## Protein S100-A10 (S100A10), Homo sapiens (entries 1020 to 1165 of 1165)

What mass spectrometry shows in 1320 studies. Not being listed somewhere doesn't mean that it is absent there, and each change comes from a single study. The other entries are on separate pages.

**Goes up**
Semliki Forest virus infection vs mock, in human THP-1 cells: 1.8-fold (n=4)
MVA infection (12 h) vs mock-infected (12 h), in PMA-differentiated human THP-1 macrophages: 1.3-fold (n=2)
PMA-differentiated M0 macrophages vs undifferentiated THP-1 monocytes, in PMA-differentiated human THP-1 macrophages vs human THP-1 cells: 7.5-fold (n=3)
prostratin vs untreated, in human U1 promonocytic cells latently infected with HIV-1: 1.9-fold (n=3)
1 nM R1881 for 28 h vs DMSO, in human VCaP prostate cancer cells after 2 days in hormone-deprived medium: 1.7-fold (n=3)
miR-141 overexpression vs scrambled control, in human WPMY-1 prostate stromal cells: 1.6-fold (n=3)

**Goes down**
22Rv1 prostate cancer cells vs benign RWPE-1 cells, both in MEM, in human 22Rv1 prostate cancer cells vs human RWPE-1 benign prostate epithelial cells: 35-fold (n=3)
dBET6-resistant vs parental, in human A1847 ovarian cancer cells: 1.6-fold (n=4)
A922500 (DGAT1 inhibitor, 72 h) vs untreated, in human A375 melanoma cells: 1.5-fold (n=3)
adrenocortical tumour vs normal adrenal tissue, in adrenal gland tissue from children: 1.8-fold (n=32)
CHIR99021 vs untreated, in concentrated conditioned medium of human bone marrow-derived multipotent stromal cells cultured in serum-free medium: 1.6-fold (n=4)
IFN-gamma vs untreated, in concentrated conditioned medium of human bone marrow-derived multipotent stromal cells cultured in serum-free medium: 1.8-fold (n=4)
CHIR99021 plus IFN-gamma vs untreated, in concentrated conditioned medium of human bone marrow-derived multipotent stromal cells cultured in serum-free medium: 1.5-fold (n=4)
triple-negative breast tumor vs matched adjacent non-tumor tissue, in surgically resected breast tissue from patients with triple-negative breast cancer: 4.1-fold (n=9)
BT-549 triple-negative breast cancer cells vs non-tumorigenic MCF-10A cells, in human BT-549 breast cancer cells vs human MCF-10A breast epithelial cells: 4.2-fold (n=9)
ERRα shRNA knockdown vs control shRNA, in human Caki-1 clear cell renal carcinoma cells: 1.9-fold (n=3)
STBD1 siRNA knockdown vs control siRNA, in human clear cell renal cell carcinoma (ccRCC) cell line cells: 1.6-fold (n=3)
development group (neonates and infants) vs children and adults, in brain microvessels isolated from post-mortem human cortex: 2.3-fold (n=10)
96 h after BCR stimulation vs before stimulation, in primary chronic lymphocytic leukemia B cells from peripheral blood of patients, cultured ex vivo: 1.6-fold (n=6)
colon tumour vs non-tumour mucosa, in extracellular vesicles isolated from the interstitium of human colon tissue: 2.4-fold (n=10)
cortical organoids (IDMA medium) vs undifferentiated iPSCs, in 10-week cortical organoids differentiated from human induced pluripotent stem cells vs human induced pluripotent stem cells (UCLiOO017-A-1 line): quantified only in iPSC (n=3)
Plasmax vs EMEM culture medium, in human CRL-1620 brain cancer cells: 1.5-fold (n=3)
14 days of differentiation (PBS) vs undifferentiated, in human neural stem cells differentiated in culture for 14 days vs human neural stem cells in culture: 9.3-fold (n=3)
late basophilic stage vs proerythroblast/early basophilic stage, in FACS-sorted erythroid cells from in vitro differentiation of human CD34+ hematopoietic stem and progenitor cells: 1.9-fold (n=4)
STIL vs FOXJ1-negative epithelium, in laser-microdissected epithelial cells from human fallopian tube lesions and high-grade serous carcinoma: 1.6-fold (n=8)
invasive carcinoma vs FOXJ1-negative epithelium, in laser-microdissected epithelial cells from human fallopian tube lesions and high-grade serous carcinoma: 6.2-fold (n=6)
5 µM FRB44 vs untreated, in patient-derived GNS166 glioma stem cells cultured as adherent neural stem cell cultures: 1.7-fold (n=4)
5 µM FRB56 vs untreated, in patient-derived GNS166 glioma stem cells cultured as adherent neural stem cell cultures: 1.6-fold (n=4)
doxycycline-induced SPG7 E409Q vs uninduced (DMSO), in human HEK cells with inducible His-tagged SPG7: 2-fold (n=5)
TIMMDC1 knockout vs wild type, in human HEK293T cells: 1.5-fold (n=3)
PNPLA3-I148M vs wild-type PNPLA3, in human Hep3B hepatoma cells with endogenous PNPLA3 (HiBiT-tagged): 2.9-fold (n=8)
PNPLA3-I148M vs wild-type PNPLA3, both treated with oleic acid for 16 h, in human Hep3B hepatoma cells with endogenous PNPLA3 (HiBiT-tagged): 2.6-fold (n=8)
testosterone, follistatin and myokine cocktail combined vs untreated, in human embryonic stem cell-derived skeletal muscle myotubes (GENEA016 line) differentiated in culture: 1.5-fold (n=3)
Torin vs untreated, in quintuple ER-phagy receptor knockout, in day-12 induced neurons derived from human H9 embryonic stem cells: 1.4-fold (n=3)
day 15 vs day 9 of differentiation, in human iPSC-derived NGN2-induced glial-free excitatory neurons (igNeurons) differentiated from iPSCs: 2-fold (n=3)
iPSC 201B7 vs parental dermal fibroblasts, in human induced pluripotent stem cells 201B7 vs human dermal fibroblasts HDF1388 in culture: 27-fold (n=3)
Crohn's disease vs healthy control, in intestinal biopsies (ileum or colon) from newly diagnosed, treatment-naive patients and healthy controls: 1.9-fold (n=67)
day 7 of neuronal differentiation vs undifferentiated iPSCs, in human KOLF2.1J iPSCs differentiated into neurons in culture: 64-fold (n=5)
day 3 vs day 0 of doxycycline-induced NGN3 differentiation, in human NGN3-inducible iPSC-derived neurons (NGN3m line) differentiated in culture: 2-fold (n=3)
hepatocellular carcinoma vs intrahepatic cholangiocarcinoma on normal liver, in fresh-frozen tumour tissue from patients with liver or bile duct cancers: 1.7-fold (n=6)
lung tumor vs normal tumor-adjacent tissue, in lung tissue of non-small cell lung cancer patients: 2.6-fold (n=25)
large cell neuroendocrine carcinoma vs adenocarcinoma, in early-stage non-small cell lung cancer tumours: 2-fold (n=10)
actinomycin D (18 h) vs untreated, in human MDA-MB-231 breast cancer cells: 1.7-fold (n=5)
CX-5461 (18 h) vs untreated, in human MDA-MB-231 breast cancer cells: 1.8-fold (n=5)
BMH-21 (18 h) vs untreated, in human MDA-MB-231 breast cancer cells: 1.8-fold (n=5)
MDA-MB-231 triple-negative breast cancer cells vs non-tumorigenic MCF-10A cells, in human MDA-MB-231 breast cancer cells vs human MCF-10A breast epithelial cells: 1.8-fold (n=9)
CD44 siRNA knockdown vs control, in human MDA-MB-468 breast cancer cells: 1.3-fold (n=3)
IGF1 supplementation vs none, day 7 of differentiation, in primary human myotubes differentiated in culture from skeletal muscle myoblasts in serum-free medium: 1.6-fold (n=4)
IGF1 supplementation vs none, day 8 of differentiation, in primary human myotubes differentiated in culture from skeletal muscle myoblasts in serum-free medium: 1.6-fold (n=4)
IGF1 supplementation vs none, day 9 of differentiation, in primary human myotubes differentiated in culture from skeletal muscle myoblasts in serum-free medium: 1.6-fold (n=4)
KANSL2 overexpression vs empty-vector control, in human NCI-H929 multiple myeloma cells: 1.6-fold (n=4)
day 21 neural stem cells vs day 0 iPSCs, in 3D neural stem cell spheroids derived from human SBAD2 iPSCs by neural induction vs human SBAD2 induced pluripotent stem cells: quantified only in hiPSC D0 (n=5)
acinar cell carcinoma vs normal, in formalin-fixed paraffin-embedded pancreas tissue from people: 1.7-fold (n=9)
pancreatoblastoma vs normal, in formalin-fixed paraffin-embedded pancreas tissue from people: 2.2-fold (n=9)
signet ring carcinoma cells vs non-cancerous epithelial cells, in laser-microdissected cells from formalin-fixed prostate tissue of a patient with signet ring cell carcinoma: 1.5-fold (n=3)
STAU1 knockdown vs control, in human RD embryonal rhabdomyosarcoma cells: 1.6-fold (n=3)
day 18 vs day 0 of neuronal induction, 3D culture, in human ReNcell neural stem cells differentiated into neurons: 2.1-fold (n=2)
enlarged cells vs contact-inhibited cells, both in palbociclib for 6 days, in human RPE1 cells arrested in G1 with palbociclib: 2-fold (n=3)
10 µM TCBPS vs DMSO (8 days), in in vitro differentiated human SGBS adipocytes: 16-fold (n=4)
differentiated vs undifferentiated, wild type, in human SH-SY5Y neuroblastoma cells: 22-fold (n=3)
retinoic acid in 3% FBS for 6 days vs undifferentiated, in human SH-SY5Y neuroblastoma cells: 8.9-fold (n=3)
retinoic acid then retinoic acid plus TPA in 3% FBS for 6 days vs undifferentiated, in human SH-SY5Y neuroblastoma cells: 3.2-fold (n=3)
psoriatic lesional skin vs healthy skin, in skin biopsies of human volunteers and psoriasis patients: 1.6-fold (n=5)
2 days after wounding vs 1 day after wounding, in full-thickness skin biopsies from leg wounds of healthy older adults: 1.5-fold (n=14)
7 days after wounding vs 1 day after wounding, in full-thickness skin biopsies from leg wounds of healthy older adults: 1.8-fold (n=14)
APBD vs healthy control, untreated, after 48 h starvation, in cultured human skin fibroblasts: 2-fold (n=3)
MPP8 knockout vs non-targeting control, in human SK-N-BE2 neuroblastoma cells expressing Cas9: 1.9-fold (n=3)
leiomyosarcoma vs undifferentiated pleomorphic sarcoma, in formalin-fixed paraffin-embedded soft tissue sarcoma tumours from patients: 1.8-fold (n=10)
periprosthetic joint infection vs non-infectious arthroplasty failure, in sonicate fluid from arthroplasty components removed at revision surgery from people: 3.2-fold (n=24)
TBXT-inhibiting DARPin D4 vs control DARPin E3_5, both with non-targeting sgRNA, in human UM-Chor1 chordoma cells expressing Cas9: 1.6-fold (n=3)
TBXT-inhibiting DARPin D4 vs control DARPin E3_5, both with IGFBP3 knockout, in human UM-Chor1 chordoma cells expressing Cas9: 1.7-fold (n=3)

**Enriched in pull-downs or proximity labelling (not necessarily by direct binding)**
FLAG-PLIN5 pull-down vs FLAG-β-Gal pull-down, in anti-FLAG pull-downs from human AC16 cardiomyocytes: quantified only in PLIN5 wt IP (n=3)
extracellular vesicles vs conditioned medium, in extracellular vesicles from primary human adipose-derived stem/stromal cells cultured in serum-free medium vs conditioned medium of primary human adipose-derived stem/stromal cells cultured in serum-free medium: 3.5-fold (n=3)
CLN3-HA pull-down under starvation vs control pull-down, in anti-HA immunoprecipitates from human ARPE19 cells with doxycycline-inducible CLN3-HA: 2.5-fold (n=3)
extracellular vesicles vs conditioned medium, in extracellular vesicles from primary human dermal fibroblasts cultured in serum-free medium vs conditioned medium of primary human dermal fibroblasts cultured in serum-free medium: 11-fold (n=3)
SpCas9-Flag pull-down vs negative control pull-down, in anti-FLAG pull-downs from human DU145 cells: 2.6-fold (n=3)
EZH1 pull-down vs IgG control, quiescent cells, in anti-EZH1 pull-downs from human fibroblasts vs anti-IgG pull-downs from human fibroblasts: 2.1-fold (n=3)
RPN11-biotin pull-down vs untagged wild-type control, not crosslinked, in streptavidin pull-downs from human HCT116 cells: quantified only in RPN11 bait (n=2)
PSMC2-BirA* pull-down vs BirA* alone, in streptavidin pull-downs from human HEK293T (Flp-In T-REx 293) cells with tetracycline-induced expression of the biotin ligase BirA*, grown with biotin: 6.6-fold (n=4)
Flag-p62 pull-down vs empty vector pull-down, in anti-Flag pull-downs from human HEK293T cells: quantified only in Flag-p62 (n=3)
RPL19-9xFLAG pull-down vs parental HEK293T pull-down, in anti-FLAG pull-downs from human HEK293T cells: 2.7-fold (n=4)
HA-tagged IGF2BP2 pull-down vs empty-vector control pull-down, Zika virus-infected, in anti-HA pull-downs from human Huh7.5 hepatoma cells: 4.6-fold (n=5)
FLAG-TAZ S89A pull-down vs GFP control pull-down, in anti-FLAG pull-downs from human umbilical vein endothelial cells (HUVECs) transduced with adenovirus: 2.3-fold (n=3)
Flag-GFP-NHSL3 i3S pull-down vs Flag-GFP alone, in tandem affinity purifications (anti-FLAG then anti-GFP) from human MCF10A cells stably expressing Flag-GFP-tagged proteins: quantified only in NHSL3 i3S (n=3)
LOX-BioID pull-down vs control pull-down, in streptavidin pull-downs from human MDA-MB-468 cells: quantified only in LOX BioID (n=3)
galectin-9 IP vs isotype IgG IP, in anti-galectin-9 immunoprecipitates from human monocyte-derived dendritic cells vs anti-IgG isotype control immunoprecipitates from human monocyte-derived dendritic cells: 2.8-fold (n=3)
MFN2 pull-down vs IgG control pull-down, in wild-type cells, in anti-MFN2 immunoprecipitations from human MShef11 embryonic stem cells vs anti-IgG control immunoprecipitations from human MShef11 embryonic stem cells: quantified only in WT MFN2 IP (n=3)
Flag-Tet2CD pull-down vs empty vector pull-down, in anti-FLAG pull-downs from human SW480 colon cancer cells: 4.6-fold (n=3, technical repeats)
basolateral biotinylated pull-down vs non-biotinylated background, in NeutrAvidin pull-downs from polarized human T84 cell monolayers on transwell inserts: 3.2-fold (n=4)
GFP-ZNF384 pull-down vs GFP-NLS alone, in anti-GFP pull-downs from human U2OS Flp-In/T-Rex cells expressing GFP-tagged proteins: 3.5-fold (n=3)
APEX2-ULK1-K46I vs APEX2 alone, both tethered to mitochondria, in APEX2 proximity-labelling streptavidin pull-downs from human U2OS Flp-In T-REx cells expressing mitochondria-anchored FRB-FIS1: 3-fold (n=3)

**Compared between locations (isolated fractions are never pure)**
embryonal carcinoma cells vs foreskin fibroblasts, in Homo sapiens: 7.9-fold lower (n=3)
late vs early endosomes, infected without amphotericin B, in Homo sapiens A549 cells: 4.2-fold lower (n=3)
primary adipocytes vs stromal vascular fraction, in Homo sapiens: 1.9-fold higher (n=7)
density fraction 7 (mitochondria-enriched EVs) vs fraction 4 (endo-lysosomal-enriched EVs), in extracellular vesicles isolated by density gradient from postmortem brain tissue of individuals with Alzheimer's disease: 4-fold lower (n=8)
density fraction 8 vs fraction 1, in extracellular vesicles isolated by density gradient from postmortem brain tissue of individuals with Alzheimer's disease: 11-fold lower (n=5)
P1 subpopulation vs unfractionated bulk sEVs, in Homo sapiens cardiac progenitor cells extracellular vesicles: 2.1-fold higher (n=4)
P1 vs P2 subpopulation, in small extracellular vesicles from human cardiac progenitor cell cultures, SEC-separated: 2.7-fold higher (n=4)
MAIT cells vs non-MAIT CD8+ T cells, in FACS-sorted T cell populations from peripheral blood of healthy adult volunteers: 3.1-fold higher (n=3)
nucleus vs cytosol, resting cells, in Homo sapiens CD4+ T cells: 3.5-fold lower (n=3)
membrane/organelle fraction vs cytosol, resting cells, in Homo sapiens CD4+ T cells: 1.9-fold lower (n=3)
CD8+ T cells vs B cells, in Homo sapiens: 3.8-fold higher (n=4)
isolated cerebral vessels vs bulk cortical tissue, in cortical brain tissue of healthy adult humans: 99-fold higher (n=4)
nucleus vs cytoplasm in mock-infected cells, in Homo sapiens cultured cells: 70-fold higher (n=4)
cultured fibroblasts vs cultured keratinocytes, in Homo sapiens: 2.3-fold lower (n=5)
embryonic stem cells vs foreskin fibroblasts, in Homo sapiens: 18-fold lower (n=3)
FOXJ1-positive vs FOXJ1-negative epithelium, in laser-microdissected epithelial cells from human fallopian tube lesions and high-grade serous carcinoma: 1.5-fold lower (n=25)
fibroblastic foci vs IPF alveoli, in laser-capture microdissected formalin-fixed lung tissue from humans: 3.6-fold higher (n=12)
fibroblasts vs iPSCs, in Homo sapiens: 3.5-fold higher (n=3)
foreskin fibroblasts vs H9 embryonic stem cells, in Homo sapiens: 3.8-fold higher (n=3)
foreskin fibroblasts vs HS980 embryonic stem cells, in Homo sapiens: 2-fold higher (n=3)
nuclear vs cytoplasmic fraction, mock-infected, in Homo sapiens foreskin fibroblasts: 5.7-fold lower (n=3)
plasma membrane vs crude membrane in HBMEC/ciB cells, in Homo sapiens HBMEC/ciB cells: 2-fold higher (n=3)
plasma membrane vs crude membrane in hCMEC/D3 cells, in Homo sapiens hCMEC/D3 cells: 1.8-fold higher (n=3)
hepatic stellate cells vs hepatocytes, in Homo sapiens: 7.6-fold higher (n=3)
HepG2 cells vs PH5CH hepatocytes, in Homo sapiens: 15-fold lower (n=3)
HLE cells vs PH5CH hepatocytes, in Homo sapiens: 1.9-fold higher (n=3)
HT-29 cells vs iPSCs, in Homo sapiens: 6.6-fold higher (n=3)
hiPS cells vs HEK293 cells, both carrying inducible KRAB-dCas9, in Homo sapiens: 6.6-fold lower (n=3)
KURAMOCHI vs OVSAHO cells, in Homo sapiens: 7.5-fold higher (n=6)
KURAMOCHI vs NIHOVCAR3 cells, in Homo sapiens: 2.7-fold higher (n=6)
KURAMOCHI vs CAOV3 cells, in Homo sapiens: 4.5-fold higher (n=6)
CD44-negative GLAST-negative oligodendrocyte-like cells vs CD44-positive GLAST-positive astrocyte-like cells, in sorted cells of the IDH1-mutant astrocytoma-derived line LGG275 after growth factor withdrawal: quantified only in astrocyte-like (n=3)
liver sinusoidal endothelial cells vs hepatocytes, in Homo sapiens: 6.5-fold higher (n=3)
blood vessels vs alveoli, in laser-microdissected formalin-fixed paraffin-embedded lung sections from people with idiopathic pulmonary fibrosis: 2.8-fold lower (n=3)
MCF-7 vs HEK293 cells, in Homo sapiens: 3.1-fold higher (n=3)
MDA-MB-231 exosomes vs MCF7 exosomes, in Homo sapiens extracellular vesicles: 5.5-fold higher (n=4)
MoVes vs small EVs, in extracellular vesicles from human MDA-MB-231 breast cancer cells: 3-fold higher (n=3)
monocytes vs CD8+ T cells, in Homo sapiens: 2.8-fold higher (n=4)
islets vs exocrine tissue, non-pregnant, in Homo sapiens: 3.8-fold lower (n=6)
regulatory T cells vs conventional CD4+ T cells, in Homo sapiens: 4.3-fold higher (n=3)
SCC-25 cells vs HSC-6 cells, in Homo sapiens: 1.8-fold higher (n=3)
small extracellular vesicles vs cell lysate, in human SW480 colorectal cancer cells: 3.5-fold higher (n=3)
large extracellular vesicles vs cell lysate, in human SW480 colorectal cancer cells: 4.1-fold higher (n=3)
small membrane-bound remnants vs cell lysate, in human SW480 colorectal cancer cells: 2.4-fold higher (n=3)
small extracellular vesicles vs cell lysate, in human SW620 colorectal cancer cells: 9.5-fold higher (n=3)
large extracellular vesicles vs cell lysate, in human SW620 colorectal cancer cells: 10-fold higher (n=3)
small membrane-bound remnants vs cell lysate, in human SW620 colorectal cancer cells: 3.8-fold higher (n=3)
extracellular vesicles vs whole cell lysate, in Homo sapiens trophectoderm stem cells: 4.5-fold higher (n=6)
whole adipose tissue vs stromal vascular fraction, in Homo sapiens: 1.6-fold higher (n=7)

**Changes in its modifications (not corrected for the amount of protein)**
K23 acetylation (P60903): KANSL2 knockout vs wild type, in human JJN3 multiple myeloma cells: 1.4-fold higher (n=4)
K28 ubiquitylation (GlyGly on lysine) (P60903): atrial fibrillation vs sinus rhythm, in left atrial appendage tissue of patients undergoing cardiac valve surgery: 1.6-fold higher (n=3)
K28 ubiquitination (diGly remnant on lysine) (P60903): CCNF knockout vs wild type, in human SH-SY5Y cells: 1.7-fold higher (n=4)
K37 ubiquitylation (GlyGly on lysine) (P60903): atrial fibrillation vs sinus rhythm, in left atrial appendage tissue of patients undergoing cardiac valve surgery: 2.1-fold higher (n=3)
K57 ubiquitination (diGly remnant on lysine) (P60903): CCNF knockout vs wild type, in human SH-SY5Y cells: 1.7-fold higher (n=4)
Y25 tyrosine phosphorylation (P60903): CSK inhibitor (120 min) vs DMSO, in human TMD8 B-cell lymphoma cells: 1.9-fold higher (n=3)